ROD1 – Protein ROD1, Saccharomyces cerevisiae

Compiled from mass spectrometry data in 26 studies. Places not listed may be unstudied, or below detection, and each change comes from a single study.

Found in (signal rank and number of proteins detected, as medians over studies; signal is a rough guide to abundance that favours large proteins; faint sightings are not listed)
• cultured cells [#2100 of 4000 (15 studies, middle half 1800 to 2500)]

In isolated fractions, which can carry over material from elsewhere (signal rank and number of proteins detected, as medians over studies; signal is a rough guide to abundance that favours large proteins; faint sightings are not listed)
• cultured cells, chromatin [#890 of 4600 (1 study)]

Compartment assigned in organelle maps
• cytosol (UniProt gives membrane) [yeast cells]

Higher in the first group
• tunicamycin (4 h) vs untreated, in wild-type Saccharomyces cerevisiae cells grown in SCD medium: 4.4x (n=4)
• tunicamycin (4 h) vs untreated, in rpn4 deletion cells, in wild-type Saccharomyces cerevisiae cells grown in SCD medium: 3.1x (n=4)
• 37 °C for 60 min vs 25 °C, Hsf1-depleted Msn2/4-deleted cells, in Saccharomyces cerevisiae cells: 3.2x (n=3)
• 5 h vs 0 h in sporulation medium, in diploid SK1 budding yeast cells: 3.3x (n=3)
• 10 h vs 0 h in sporulation medium, in diploid SK1 budding yeast cells: 4.1x (n=3)
• ubc4 deletion vs wild type, in exponentially growing Saccharomyces cerevisiae W303 cells in YEPD medium at 25 °C: 1.4x (n=3)
• 2 ug/ml tunicamycin (3 h) vs untreated, in whole-cell homogenate of Saccharomyces cerevisiae (strain SSY122) cells grown in SCD medium: 2x (n=3)

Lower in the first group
• pho81 deletion vs wild type, both under phosphate starvation, in Saccharomyces cerevisiae W303-derived yeast cells: 1.5x (n=3)
• atg13 pho81 double deletion vs wild type, both under phosphate starvation, in Saccharomyces cerevisiae W303-derived yeast cells: 1.6x (n=3)
• atg13 pho81 double deletion vs wild type, both under nitrogen starvation, in Saccharomyces cerevisiae W303-derived yeast cells: 1.5x (n=3)
• desiccated and rehydrated soluble fraction vs total lysate, in clarified lysate of Saccharomyces cerevisiae BY4742 cells from log-phase culture: 2.7x (n=3)

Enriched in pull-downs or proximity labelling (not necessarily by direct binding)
• HA-PUB1 WT pull-down vs background control pull-down, in anti-HA pull-downs from Saccharomyces cerevisiae cell lysates: 3.2x (n=5)
• GFP-Mrp17 pull-down vs GFP alone, in anti-GFP pull-downs from Saccharomyces cerevisiae cells expressing GFP, induced with galactose for 5 h: 2.8x (n=4)
• Pwp2-GFP pull-down vs GFP alone, both with empty vector, in GFP-Trap pull-downs from baker's yeast cells: 2.1x (n=4)

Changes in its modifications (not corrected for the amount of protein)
• S123 phosphorylation (Q02805): nitrogen starvation vs exponential growth, wild type, in Saccharomyces cerevisiae wild-type cells grown in synthetic dextrose complete medium: 2.5x lower (n=6)
• S124 phosphorylation (Q02805): nitrogen starvation vs exponential growth, wild type, in Saccharomyces cerevisiae wild-type cells grown in synthetic dextrose complete medium: 2.7x lower (n=6)
• S138 phosphorylation (Q02805): 8 days of starvation vs exponential growth, both untreated, in Saccharomyces cerevisiae cells grown in SD medium: 2.5x lower (n=3)
• S436 phosphorylation (Q02805): starvation vs exponential growth, in Saccharomyces cerevisiae BY4741 cells: 41x higher (n=2)
• S6 phosphorylation (Q02805): nitrogen starvation vs exponential growth, wild type, in Saccharomyces cerevisiae wild-type cells grown in synthetic dextrose complete medium: 3.3x lower (n=6)
• S623 phosphorylation (Q02805): nitrogen starvation vs exponential growth, wild type, in Saccharomyces cerevisiae wild-type cells grown in synthetic dextrose complete medium: 4.2x lower (n=6)
• S637 phosphorylation (Q02805): nitrogen starvation vs exponential growth, wild type, in Saccharomyces cerevisiae wild-type cells grown in synthetic dextrose complete medium: 2.9x higher (n=6)
• S641 phosphorylation (Q02805): nitrogen starvation vs exponential growth, wild type, in Saccharomyces cerevisiae wild-type cells grown in synthetic dextrose complete medium: 2.1x higher (n=6)
• S687 phosphorylation (Q02805): nitrogen starvation vs exponential growth, wild type, in Saccharomyces cerevisiae wild-type cells grown in synthetic dextrose complete medium: 2.8x lower (n=6)
• S687 phosphorylation (Q02805): starvation vs exponential growth, in Saccharomyces cerevisiae BY4741 cells: 2.5x higher (n=2)
• S706 phosphorylation (Q02805): 8 days of starvation vs exponential growth, both untreated, in Saccharomyces cerevisiae cells grown in SD medium: quantified only in day 8 untreated (n=3)
• S713 phosphorylation (Q02805): 8 days of starvation vs exponential growth, both untreated, in Saccharomyces cerevisiae cells grown in SD medium: quantified only in day 8 untreated (n=3)
• S713 phosphorylation (Q02805): starvation vs exponential growth, in Saccharomyces cerevisiae BY4741 cells: 6.9x higher (n=2)
• S720 phosphorylation (Q02805): 8 days of starvation vs exponential growth, both untreated, in Saccharomyces cerevisiae cells grown in SD medium: 2.3x lower (n=3)
• S720 phosphorylation (Q02805): starvation vs exponential growth, in Saccharomyces cerevisiae BY4741 cells: 1.5x higher (n=2)
• S722 phosphorylation (Q02805): rapamycin for 1 h vs untreated, in npr1 deletion cells, in Saccharomyces cerevisiae cells grown in synthetic dextrose complete medium: 1.5x lower (n=3)
• S722 phosphorylation (Q02805): heat shock vs exponential growth, both untreated, in Saccharomyces cerevisiae cells grown in SD medium: 2.2x lower (n=3)
• S722 phosphorylation (Q02805): nitrogen starvation vs exponential growth, wild type, in Saccharomyces cerevisiae wild-type cells grown in synthetic dextrose complete medium: 3.2x lower (n=6)
• S722 phosphorylation (Q02805): starvation vs exponential growth, in Saccharomyces cerevisiae BY4741 cells: 2.4x higher (n=2)
• S723 phosphorylation (Q02805): nitrogen starvation vs exponential growth, wild type, in Saccharomyces cerevisiae wild-type cells grown in synthetic dextrose complete medium: 1.9x lower (n=6)
• S725 phosphorylation (Q02805): 8 days of starvation vs exponential growth, both untreated, in Saccharomyces cerevisiae cells grown in SD medium: 3.2x lower (n=3)
• S725 phosphorylation (Q02805): nitrogen starvation vs exponential growth, wild type, in Saccharomyces cerevisiae wild-type cells grown in synthetic dextrose complete medium: 2x lower (n=6)
• S813 phosphorylation (Q02805): nitrogen starvation vs exponential growth, wild type, in Saccharomyces cerevisiae wild-type cells grown in synthetic dextrose complete medium: 2.8x lower (n=6)
• S815 phosphorylation (Q02805): nitrogen starvation vs exponential growth, wild type, in Saccharomyces cerevisiae wild-type cells grown in synthetic dextrose complete medium: 4x higher (n=6)
• S823 phosphorylation (Q02805): nitrogen starvation vs exponential growth, wild type, in Saccharomyces cerevisiae wild-type cells grown in synthetic dextrose complete medium: 5.2x lower (n=6)
• S823 phosphorylation (Q02805): starvation vs exponential growth, in Saccharomyces cerevisiae BY4741 cells: 9.7x higher (n=2)
• T606 phosphorylation (Q02805): rapamycin for 1 h vs untreated, in npr1 deletion cells, in Saccharomyces cerevisiae cells grown in synthetic dextrose complete medium: 2.3x higher (n=3)